== eIF3d1 Eukaryotic translation initiation factor 3 subunit D-1, Drosophila melanogaster ==

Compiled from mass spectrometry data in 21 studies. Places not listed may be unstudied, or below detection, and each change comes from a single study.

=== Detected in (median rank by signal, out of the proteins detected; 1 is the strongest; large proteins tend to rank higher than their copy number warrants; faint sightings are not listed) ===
  S2R+ cells: #520 of 4200 (1 study)
  S2 cells: #300 of 1400 (1 study)
  trachea: #220 of 700 (1 study)
  S2 cells (Drosophila melanogaster with Cricket paralysis virus): #330 of 1400 (1 study)
  preblastoderm embryo extract: #450 of 2500 (1 study)
  whole body: #740 of 4900 (2 studies, 570 to 920)
  prepupa: #920 of 6900 (1 study)
  larva: #860 of 5100 (2 studies, 700 to 1000)
  embryo: #540 of 1600 (1 study)
  male accessory gland: #520 of 1500 (1 study)
  flight muscle: #700 of 2200 (1 study)
  midgut: #680 of 1900 (2 studies, 550 to 810)
  head: #1300 of 5300 (3 studies, 1100 to 1600)
  testis: #1400 of 5700 (1 study)

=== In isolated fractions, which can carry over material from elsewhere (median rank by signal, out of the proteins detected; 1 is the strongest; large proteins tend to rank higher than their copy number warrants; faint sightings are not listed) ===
  L2-4 cells, final pellet: #250 of 3300 (1 study)
  embryo, nucleus: #420 of 3600 (1 study)
  L2-4 cells, cytoplasm: #420 of 3300 (1 study)
  L2-4 cells, chromatin: #450 of 3400 (1 study)
  L2-4 cells, membranes: #520 of 3900 (1 study)
  L2-4 cells, soluble nuclear extract: #590 of 3800 (1 study)
  S2 cells, lipid droplets: #630 of 4100 (1 study)

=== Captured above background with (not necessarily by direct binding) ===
  NeutrAvidin pull-downs of biotinylated proteins from fat body of Drosophila melanogaster larvae 0 h after wing imaginal disc ablation; cytosolic V5-TurboID vs lacZ without TurboID: 4.1x (n=3)
  co-immunoprecipitates from Drosophila melanogaster tissue; Sickie co-immunoprecipitation vs mCherry control: quantified only in Sickie pull-down (n=3)
  nucleic acid affinity pull-downs from lysates of whole Drosophila melanogaster flies; double-stranded ISD vs single-stranded ISD DNA: 5.5x (n=3)
  nucleic acid affinity pull-downs from lysates of whole Drosophila melanogaster flies; RNA:ISD hybrid vs single-stranded ISD DNA: 2.5x (n=3)